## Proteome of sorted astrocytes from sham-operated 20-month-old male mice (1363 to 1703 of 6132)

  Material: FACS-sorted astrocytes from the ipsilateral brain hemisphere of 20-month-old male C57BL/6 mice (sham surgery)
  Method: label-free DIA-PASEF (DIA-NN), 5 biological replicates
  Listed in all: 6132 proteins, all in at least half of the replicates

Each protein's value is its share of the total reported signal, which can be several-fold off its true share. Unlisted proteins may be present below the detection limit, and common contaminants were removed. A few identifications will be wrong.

  Hnrnpll (Heterogeneous nuclear ribonucleoprotein L-like): 120 ppm
  Strap (Serine-threonine kinase receptor-associated protein): 120 ppm
  Rab3c (Ras-related protein Rab-3C): 120 ppm, seen in 4 of 5
  Dtymk (Thymidylate kinase): 120 ppm
  Fkbp3 (Peptidyl-prolyl cis-trans isomerase FKBP3): 120 ppm
  Eif6 (Eukaryotic translation initiation factor 6): 120 ppm
  Kpna1 (Importin subunit alpha-5): 120 ppm
  Syn1 (Synapsin-1): 120 ppm
  Ca3 (Carbonic anhydrase 3): 120 ppm
  Aass (Alpha-aminoadipic semialdehyde synthase, mitochondrial): 120 ppm
  Tsn (Translin): 120 ppm
  Ptgr3 (Prostaglandin reductase-3): 120 ppm
  Nploc4 (Nuclear protein localization protein 4 homolog): 120 ppm
  Hsph1 (Heat shock protein 105 kDa): 120 ppm
  Nap1l1 (Nucleosome assembly protein 1-like 1): 120 ppm, seen in 4 of 5
  Pla2g7 (Platelet-activating factor acetylhydrolase): 120 ppm
  Slc7a10 (Asc-type amino acid transporter 1): 120 ppm
  Rpl13a (Large ribosomal subunit protein uL13): 120 ppm
  Ddx23 (Probable ATP-dependent RNA helicase DDX23): 120 ppm
  Myg1 (MYG1 exonuclease): 120 ppm
  Cops3 (COP9 signalosome complex subunit 3): 120 ppm
  Ckmt1 (Creatine kinase U-type, mitochondrial): 120 ppm
  Mat2a (S-adenosylmethionine synthase isoform type-2): 120 ppm
  Cdh2 (Cadherin-2): 120 ppm
  Vma21 (Vacuolar ATPase assembly integral membrane protein Vma21): 120 ppm
  Itgav (Integrin alpha-V): 120 ppm
  Aamdc (Mth938 domain-containing protein): 120 ppm
  Nars1 (Asparagine--tRNA ligase, cytoplasmic): 120 ppm
  Vma22 (Vacuolar ATPase assembly protein VMA22): 120 ppm, seen in 4 of 5
  Dnajb2 (DnaJ homolog subfamily B member 2): 120 ppm
  Mecr (Enoyl-[acyl-carrier-protein] reductase, mitochondrial): 110 ppm
  Sf1 (Splicing factor 1): 110 ppm
  Cpa4 (Carboxypeptidase A4): 110 ppm, seen in 4 of 5
  Amt (Aminomethyltransferase, mitochondrial): 110 ppm
  Nup214 (Nuclear pore complex protein Nup214): 110 ppm
  Vars1 (Valine--tRNA ligase): 110 ppm
  Ndufv3 (NADH:ubiquinone oxidoreductase core subunit V3): 110 ppm
  Emc7 (Endoplasmic reticulum membrane protein complex subunit 7): 110 ppm
  Lonp1 (Lon protease homolog, mitochondrial): 110 ppm
  Rps23 (Small ribosomal subunit protein uS12): 110 ppm
  Plpbp (Pyridoxal phosphate homeostasis protein): 110 ppm
  Atp6v1f (V-type proton ATPase subunit F): 110 ppm
  Papss2 (Bifunctional 3'-phosphoadenosine 5'-phosphosulfate synthase 2): 110 ppm
  Gm56451 (Predicted gene, 56451): 110 ppm
  Ppp1r1b (Protein phosphatase 1 regulatory subunit 1B): 110 ppm
  Map2k1 (Dual specificity mitogen-activated protein kinase kinase 1): 110 ppm
  Septin6 (Septin-6): 110 ppm
  Emc1 (ER membrane protein complex subunit 1): 110 ppm
  Hspa4l (Heat shock 70 kDa protein 4L): 110 ppm
  Pfkl (ATP-dependent 6-phosphofructokinase, liver type): 110 ppm
  Mgst1 (Microsomal glutathione S-transferase 1): 110 ppm
  Psmc3 (26S proteasome regulatory subunit 6A): 110 ppm
  Sf3b5 (Splicing factor 3B subunit 5): 110 ppm
  Mcee (Methylmalonyl-CoA epimerase, mitochondrial): 110 ppm
  Rpl10a (Large ribosomal subunit protein uL1): 110 ppm
  Ctsz (Cathepsin Z): 110 ppm
  Cct4 (T-complex protein 1 subunit delta): 110 ppm
  Clasp1 (CLIP-associating protein 1): 110 ppm
  Selenot (Thioredoxin reductase-like selenoprotein T): 110 ppm
  Nudt2 (Bis(5'-nucleosyl)-tetraphosphatase [asymmetrical]): 110 ppm
  Gsr (Glutathione reductase, mitochondrial): 110 ppm
  Vps29 (Vacuolar protein sorting-associated protein 29): 110 ppm
  Uba2 (SUMO-activating enzyme subunit 2): 110 ppm
  Phkb (Phosphorylase b kinase regulatory subunit beta): 110 ppm
  Eif3i (Eukaryotic translation initiation factor 3 subunit I): 110 ppm
  Gars1 (Glycine--tRNA ligase): 110 ppm
  Rps18 (Small ribosomal subunit protein uS13): 110 ppm
  Nup155 (Nuclear pore complex protein Nup155): 110 ppm
  Hnmt (Histamine N-methyltransferase): 110 ppm
  Dglucy (D-glutamate cyclase, mitochondrial): 110 ppm
  Mid1ip1 (Mid1-interacting protein 1): 110 ppm
  Uchl3 (Ubiquitin carboxyl-terminal hydrolase isozyme L3): 110 ppm
  Glyr1 (Cytokine-like nuclear factor N-PAC): 110 ppm
  Svip (Small VCP/p97-interacting protein): 110 ppm
  Dguok (Deoxyguanosine kinase, mitochondrial): 110 ppm
  Cops6 (COP9 signalosome complex subunit 6): 110 ppm
  Rab9a (Ras-related protein Rab-9A): 110 ppm
  Eml2 (Echinoderm microtubule-associated protein-like 2): 110 ppm
  Snw1 (SNW domain-containing protein 1): 110 ppm
  Thtpa (Thiamine-triphosphatase): 110 ppm
  Pdp2 ([Pyruvate dehydrogenase [acetyl-transferring]]-phosphatase 2, mitochondrial): 110 ppm
  Bckdhb (2-oxoisovalerate dehydrogenase subunit beta, mitochondrial): 110 ppm
  Nfic (Nuclear factor 1 C-type): 110 ppm
  Hacl1 (2-hydroxyacyl-CoA lyase 1): 110 ppm
  Cdk5 (Cyclin-dependent kinase 5): 110 ppm
  Pgls (6-phosphogluconolactonase): 110 ppm
  Gnb5 (Guanine nucleotide-binding protein subunit beta-5): 110 ppm
  Eif3g (Eukaryotic translation initiation factor 3 subunit G): 110 ppm
  Polr2l (DNA-directed RNA polymerases I, II, and III subunit RPABC5): 110 ppm
  Ap2a2 (AP-2 complex subunit alpha-2): 110 ppm
  Prpf6 (Pre-mRNA-processing factor 6): 110 ppm
  Plcd1 (1-phosphatidylinositol 4,5-bisphosphate phosphodiesterase delta-1): 110 ppm
  Tomm70 (Mitochondrial import receptor subunit TOM70): 110 ppm
  Msmo1 (Methylsterol monooxygenase 1): 110 ppm
  Khdrbs3 (KH domain-containing, RNA-binding, signal transduction-associated protein 3): 110 ppm
  Psmb3 (Proteasome subunit beta type-3): 110 ppm
  Pls1 (Plastin-1): 110 ppm
  Anp32b (Acidic leucine-rich nuclear phosphoprotein 32 family member B): 110 ppm
  Tha1 (L-threonine aldolase): 110 ppm
  Lrrc8a (Volume-regulated anion channel subunit LRRC8A): 110 ppm
  Capza1 (F-actin-capping protein subunit alpha-1): 110 ppm
  Hprt1 (Hypoxanthine-guanine phosphoribosyltransferase): 110 ppm
  Mad2l1 (Mitotic spindle assembly checkpoint protein MAD2A): 110 ppm
  Eif2s3x (Eukaryotic translation initiation factor 2 subunit 3, X-linked): 110 ppm
  Txnrd1 (Thioredoxin reductase 1, cytoplasmic): 110 ppm
  Ngef (Ephexin-1): 110 ppm
  Cherp (Calcium homeostasis endoplasmic reticulum protein): 110 ppm
  Gng10 (Guanine nucleotide-binding protein G(I)/G(S)/G(O) subunit gamma-10): 110 ppm
  Jup (Junction plakoglobin): 110 ppm
  Htra2 (Serine protease HTRA2, mitochondrial): 110 ppm
  Upf1 (Regulator of nonsense transcripts 1): 110 ppm
  Acy1 (Aminoacylase-1): 110 ppm
  Uchl1 (Ubiquitin carboxyl-terminal hydrolase isozyme L1): 110 ppm
  Lrrc59 (Leucine-rich repeat-containing protein 59): 110 ppm
  Mapre3 (Microtubule-associated protein RP/EB family member 3): 110 ppm
  Cdc37 (Hsp90 co-chaperone Cdc37): 110 ppm
  Wdr5 (WD repeat-containing protein 5): 110 ppm
  Atp2b1 (Plasma membrane calcium-transporting ATPase 1): 110 ppm
  Hint3 (Adenosine 5'-monophosphoramidase HINT3): 110 ppm
  Cnpy3 (Protein canopy homolog 3): 110 ppm
  Gnb4 (Guanine nucleotide-binding protein subunit beta-4): 110 ppm, seen in 4 of 5
  Gng2 (Guanine nucleotide-binding protein G(I)/G(S)/G(O) subunit gamma-2): 110 ppm
  Eprs1 (Bifunctional glutamate/proline--tRNA ligase): 110 ppm
  Camk2d (Calcium/calmodulin-dependent protein kinase type II subunit delta): 110 ppm
  Vta1 (Vacuolar protein sorting-associated protein VTA1 homolog): 110 ppm
  Pcbd2 (Pterin-4-alpha-carbinolamine dehydratase 2): 110 ppm
  Ndufaf7 (Protein arginine methyltransferase NDUFAF7, mitochondrial): 110 ppm
  Magi1 (Membrane-associated guanylate kinase, WW and PDZ domain-containing protein 1): 100 ppm, seen in 4 of 5
  Il33 (Interleukin-33): 100 ppm
  Cntn1 (Contactin-1): 100 ppm
  Luc7l3 (Luc7-like protein 3): 100 ppm
  Tom1l2 (TOM1-like protein 2): 100 ppm
  Hcfc1 (Host cell factor 1): 100 ppm
  Itsn1 (Intersectin-1): 100 ppm
  Nefm (Neurofilament medium polypeptide): 100 ppm
  Nup37 (Nucleoporin Nup37): 100 ppm
  Copg1 (Coatomer subunit gamma-1): 100 ppm
  Acss2 (Acetyl-coenzyme A synthetase, cytoplasmic): 100 ppm
  Grpel1 (GrpE protein homolog 1, mitochondrial): 100 ppm
  Tm9sf3 (Transmembrane 9 superfamily member 3): 100 ppm
  Rpl18a (Large ribosomal subunit protein eL20): 100 ppm
  Ppil1 (Peptidyl-prolyl cis-trans isomerase-like 1): 100 ppm
  FAM120A (Constitutive coactivator of PPAR-gamma-like protein 1): 100 ppm
  Nup54 (Nuclear pore complex protein Nup54): 100 ppm
  Zhx2 (Zinc fingers and homeoboxes protein 2): 100 ppm
  Dctn1 (Dynactin subunit 1): 100 ppm
  Fn3krp (Ketosamine-3-kinase): 100 ppm
  Psmc5 (26S proteasome regulatory subunit 8): 100 ppm
  Glrx (Glutaredoxin-1): 100 ppm, seen in 3 of 5
  Sec16a (Protein transport protein Sec16A): 100 ppm
  Ssb (Lupus La protein homolog): 100 ppm
  Tln1 (Talin-1): 100 ppm
  Psmd3 (26S proteasome non-ATPase regulatory subunit 3): 100 ppm
  Setd7 (Histone-lysine N-methyltransferase SETD7): 100 ppm
  Pitpnc1 (Cytoplasmic phosphatidylinositol transfer protein 1): 100 ppm
  Arpc5 (Actin-related protein 2/3 complex subunit 5): 100 ppm
  Gba1 (Lysosomal acid glucosylceramidase): 100 ppm
  Dda1 (DET1- and DDB1-associated protein 1): 100 ppm
  Asl (Argininosuccinate lyase): 100 ppm
  Hscb (Iron-sulfur cluster co-chaperone protein HscB): 100 ppm
  Sybu (Syntabulin): 100 ppm
  Fhit (Bis(5'-adenosyl)-triphosphatase): 100 ppm
  Cnrip1 (CB1 cannabinoid receptor-interacting protein 1): 100 ppm
  Sec31a (Protein transport protein Sec31A): 100 ppm
  Arpc3 (Actin-related protein 2/3 complex subunit 3): 100 ppm
  Sacm1l (Phosphatidylinositol-3-phosphatase SAC1): 100 ppm
  Nop56 (Nucleolar protein 56): 100 ppm
  Mad1l1 (Mitotic spindle assembly checkpoint protein MAD1): 100 ppm
  Pdlim1 (PDZ and LIM domain protein 1): 100 ppm
  Dnm2 (Dynamin-2): 100 ppm
  Adprs (ADP-ribosylhydrolase ARH3): 100 ppm
  Cpsf2 (Cleavage and polyadenylation specificity factor subunit 2): 100 ppm
  Gpd1l (Glycerol-3-phosphate dehydrogenase 1-like protein): 100 ppm
  Fgfr3 (Fibroblast growth factor receptor 3): 100 ppm
  Aplf (Aprataxin and PNK-like factor): 100 ppm, seen in 4 of 5
  Abhd3 (Phospholipase ABHD3): 100 ppm
  Abhd6 (Monoacylglycerol lipase ABHD6): 100 ppm
  Ogt (UDP-N-acetylglucosamine--peptide N-acetylglucosaminyltransferase 110 kDa subunit): 100 ppm
  Entpd5 (Ectonucleoside triphosphate diphosphohydrolase 5): 100 ppm
  Pfdn4 (Prefoldin subunit 4): 100 ppm
  Nit1 (Deaminated glutathione amidase): 100 ppm
  Rbm22 (Pre-mRNA-splicing factor RBM22): 100 ppm
  Ndrg3 (Protein NDRG3): 100 ppm
  Aip (AH receptor-interacting protein): 100 ppm
  Padi2 (Protein-arginine deiminase type-2): 100 ppm
  Oxr1 (Oxidation resistance protein 1): 100 ppm
  Iars2 (Isoleucine--tRNA ligase, mitochondrial): 100 ppm
  Nup210 (Nuclear pore membrane glycoprotein 210): 100 ppm
  Arrb1 (Beta-arrestin-1): 100 ppm
  Ppp1r7 (Protein phosphatase 1 regulatory subunit 7): 100 ppm
  Hexa (Beta-hexosaminidase subunit alpha): 99 ppm
  Rcn1 (Reticulocalbin-1): 99 ppm
  Gnmt (Glycine N-methyltransferase): 99 ppm, seen in 3 of 5
  Cttn (Src substrate cortactin): 99 ppm
  Msrb2 (Methionine-R-sulfoxide reductase B2, mitochondrial): 99 ppm
  Nup153 (Nuclear pore complex protein Nup153): 99 ppm
  Ctnna1 (Catenin alpha-1): 99 ppm
  Cdkn1b (Cyclin-dependent kinase inhibitor 1B): 99 ppm
  Dnajc3 (DnaJ homolog subfamily C member 3): 99 ppm
  Psmd7 (26S proteasome non-ATPase regulatory subunit 7): 99 ppm
  Ppm1k (Protein phosphatase Mn(2+)-dependent 1K): 99 ppm, seen in 4 of 5
  Nenf (Neudesin): 99 ppm
  Copb2 (Coatomer subunit beta'): 99 ppm
  Mpc2 (Mitochondrial pyruvate carrier 2): 98 ppm, seen in 4 of 5
  Mocs3 (Adenylyltransferase and sulfurtransferase MOCS3): 98 ppm
  Nup205 (Nucleoporin 205): 98 ppm
  Mospd1 (Motile sperm domain-containing protein 1): 98 ppm
  Psd2 (PH and SEC7 domain-containing protein 2): 98 ppm
  Fam136a (Protein FAM136A): 98 ppm
  Corin (Atrial natriuretic peptide-converting enzyme): 98 ppm
  Tcea1 (Transcription elongation factor A protein 1): 98 ppm
  Pakap (PALM2-AKAP2 fusion protein): 98 ppm
  Lsm8 (U6 snRNA-associated Sm-like protein LSm8): 98 ppm
  Sorcs2 (VPS10 domain-containing receptor SorCS2): 98 ppm
  Gar1 (H/ACA ribonucleoprotein complex subunit 1): 97 ppm
  Ndufaf2 (NADH dehydrogenase [ubiquinone] 1 alpha subcomplex assembly factor 2): 97 ppm
  Trim2 (Tripartite motif-containing protein 2): 97 ppm
  Vsnl1 (Visinin-like protein 1): 97 ppm
  Abhd11 (sn-1-specific diacylglycerol lipase ABHD11): 97 ppm
  Lypla2 (Acyl-protein thioesterase 2): 97 ppm
  Celf1 (CUGBP Elav-like family member 1): 97 ppm
  S100a16 (Protein S100-A16): 97 ppm
  Cox7a1 (Cytochrome c oxidase subunit 7A1, mitochondrial): 97 ppm
  Ppp1r3g (Protein phosphatase 1 regulatory subunit 3G): 97 ppm
  Kctd12 (BTB/POZ domain-containing protein KCTD12): 97 ppm
  Pcm1 (Pericentriolar material 1 protein): 97 ppm
  Nop58 (Nucleolar protein 58): 97 ppm
  Rps16 (Small ribosomal subunit protein uS9): 96 ppm
  Osbpl1a (Oxysterol-binding protein-related protein 1): 96 ppm
  Top1 (DNA topoisomerase 1): 96 ppm
  Ctso (Cathepsin O): 96 ppm
  Eif2s1 (Eukaryotic translation initiation factor 2 subunit 1): 96 ppm
  Usp19 (Ubiquitin carboxyl-terminal hydrolase 19): 96 ppm
  Cyp2j9 (unspecific monooxygenase): 96 ppm
  Myh10 (Myosin-10): 96 ppm
  Cd47 (Leukocyte surface antigen CD47): 96 ppm
  Eif3l (Eukaryotic translation initiation factor 3 subunit L): 96 ppm
  Amer2 (APC membrane recruitment protein 2): 96 ppm
  Plaat3 (Phospholipase A and acyltransferase 3): 96 ppm
  Nhp2 (H/ACA ribonucleoprotein complex subunit 2): 96 ppm
  Ahnak (AHNAK nucleoprotein): 96 ppm
  Necap2 (Adaptin ear-binding coat-associated protein 2): 96 ppm
  Srsf10 (Serine/arginine-rich splicing factor 10): 96 ppm
  Bzw1 (eIF5-mimic protein 2): 96 ppm
  Them4 (Acyl-coenzyme A thioesterase THEM4): 95 ppm
  Bola3 (BolA-like protein 3): 95 ppm
  Chd4 (Chromodomain-helicase-DNA-binding protein 4): 95 ppm
  Snap91 (Clathrin coat assembly protein AP180): 95 ppm
  Elavl3 (ELAV-like protein 3): 95 ppm
  Fip1l1 (Pre-mRNA 3'-end-processing factor FIP1): 95 ppm
  Clic4 (Chloride intracellular channel protein 4): 95 ppm
  Sun2 (SUN domain-containing protein 2): 95 ppm
  Apex1 (DNA repair nuclease/redox regulator APEX1): 95 ppm
  Tpd52 (Tumor protein D52): 95 ppm
  Arcn1 (Coatomer subunit delta): 94 ppm
  Slirp (SRA stem-loop-interacting RNA-binding protein, mitochondrial): 94 ppm
  Atp8a1 (Phospholipid-transporting ATPase IA): 94 ppm
  Micos10 (MICOS complex subunit Mic10): 94 ppm
  Sdhc (Succinate dehydrogenase cytochrome b560 subunit, mitochondrial): 94 ppm, seen in 4 of 5
  Thop1 (Thimet oligopeptidase): 94 ppm
  Dnm1l (Dynamin-1-like protein): 94 ppm
  Sord (Sorbitol dehydrogenase): 93 ppm
  Slc25a11 (Mitochondrial 2-oxoglutarate/malate carrier protein): 93 ppm
  Clmn (Calmin): 93 ppm
  Ubap2l (Ubiquitin-associated protein 2-like): 93 ppm
  Timm50 (Mitochondrial import inner membrane translocase subunit TIM50): 93 ppm
  Mix23 (Protein MIX23): 93 ppm
  Rps5 (Small ribosomal subunit protein uS7): 93 ppm
  Actn1 (Alpha-actinin-1): 93 ppm
  Nipsnap3b (Protein NipSnap homolog 3B): 93 ppm, seen in 4 of 5
  Akr1b7 (Aldo-keto reductase family 1 member B7): 93 ppm
  Sugt1 (Protein SGT1 homolog): 93 ppm
  Dnajb11 (DnaJ homolog subfamily B member 11): 93 ppm
  Bcat2 (Branched-chain-amino-acid aminotransferase, mitochondrial): 93 ppm
  Zhx3 (Zinc fingers and homeoboxes protein 3): 92 ppm
  Aars1 (Alanine--tRNA ligase, cytoplasmic): 92 ppm
  Gnpda2 (Glucosamine-6-phosphate deaminase 2): 92 ppm
  Rpl17 (Large ribosomal subunit protein uL22): 92 ppm
  Eif3k (Eukaryotic translation initiation factor 3 subunit K): 92 ppm
  Sh3gl2 (Endophilin-A1): 92 ppm
  Cse1l (Exportin-2): 92 ppm
  Thoc3 (THO complex subunit 3): 92 ppm
  Polr2c (DNA-directed RNA polymerase II subunit RPB3): 92 ppm
  Rpl4 (Large ribosomal subunit protein uL4): 92 ppm
  Gstt3 (Glutathione S-transferase theta-3): 92 ppm
  Thoc1 (THO complex subunit 1): 92 ppm
  Stt3a (Dolichyl-diphosphooligosaccharide--protein glycosyltransferase subunit STT3A): 92 ppm
  Hook3 (Protein Hook homolog 3): 92 ppm
  Wbp11 (WW domain-binding protein 11): 92 ppm
  Cpne3 (Copine-3): 92 ppm
  Atp6v1c1 (V-type proton ATPase subunit C 1): 91 ppm
  Bola2 (BolA-like protein 2): 91 ppm
  Ubl5 (Ubiquitin-like protein 5): 91 ppm
  Gapvd1 (GTPase-activating protein and VPS9 domain-containing protein 1): 91 ppm
  Abhd12 (Lysophosphatidylserine lipase ABHD12): 91 ppm
  Cacybp (Calcyclin-binding protein): 91 ppm
  Trmt112 (Multifunctional methyltransferase subunit TRM112-like protein): 91 ppm
  Dmd (Dystrophin): 91 ppm
  Fxr1 (RNA-binding protein FXR1): 91 ppm
  Tmem9b (Transmembrane protein 9B): 91 ppm
  Sqor (Sulfide:quinone oxidoreductase, mitochondrial): 91 ppm
  Thoc6 (THO complex subunit 6 homolog): 91 ppm
  Rnpep (Aminopeptidase B): 91 ppm
  Lsm7 (U6 snRNA-associated Sm-like protein LSm7): 91 ppm, seen in 4 of 5
  Mettl26 (Methyltransferase-like 26): 91 ppm
  Blvrb (Flavin reductase (NADPH)): 91 ppm
  Uap1l1 (UDP-N-acetylhexosamine pyrophosphorylase-like protein 1): 91 ppm
  Vwa5a (von Willebrand factor A domain-containing protein 5A): 91 ppm
  Comt (Catechol O-methyltransferase): 90 ppm
  Lsm4 (U6 snRNA-associated Sm-like protein LSm4): 90 ppm
  Rab35 (Ras-related protein Rab-35): 90 ppm
  Tsc22d1 (TSC22 domain family protein 1): 90 ppm
  Zmpste24 (CAAX prenyl protease 1 homolog): 90 ppm
  Ncln (BOS complex subunit NCLN): 90 ppm
  Alcam (CD166 antigen): 90 ppm
  Rab21 (Ras-related protein Rab-21): 90 ppm
  Nup35 (Nucleoporin NUP35): 90 ppm
  Erap1 (Endoplasmic reticulum aminopeptidase 1): 90 ppm
  Tmt1a (Methyltransferase like 7A1): 90 ppm
  Gpr37l1 (G-protein coupled receptor 37-like 1): 90 ppm
  Mtch2 (Mitochondrial carrier homolog 2): 90 ppm
  Ggact (Gamma-glutamylaminecyclotransferase): 89 ppm
  Ube2h (Ubiquitin-conjugating enzyme E2 H): 89 ppm
  G3bp2 (Ras GTPase-activating protein-binding protein 2): 89 ppm
  Cbln1 (Cerebellin-1): 89 ppm
  Nup160 (Nuclear pore complex protein Nup160): 89 ppm
  Nln (Neurolysin, mitochondrial): 89 ppm
  Ergic1 (Endoplasmic reticulum-Golgi intermediate compartment protein 1): 89 ppm
  Rgs6 (Regulator of G-protein signaling 6): 89 ppm
  Ipo7 (Importin-7): 89 ppm
  P33monox (Putative monooxygenase p33MONOX): 89 ppm
  Tmem205 (Transmembrane protein 205): 89 ppm
  Rhog (Rho-related GTP-binding protein RhoG): 89 ppm
  Cdc26 (Anaphase-promoting complex subunit CDC26): 89 ppm, seen in 4 of 5
  Ipo5 (Importin-5): 89 ppm
  Atp6v0a1 (V-type proton ATPase 116 kDa subunit a 1): 88 ppm
  Dnajc5 (DnaJ homolog subfamily C member 5): 88 ppm
  Dnpep (Aspartyl aminopeptidase): 88 ppm
  Cers2 (Ceramide synthase 2): 88 ppm
  Ptgds (Prostaglandin-H2 D-isomerase): 88 ppm
  Hmgcl (Hydroxymethylglutaryl-CoA lyase, mitochondrial): 88 ppm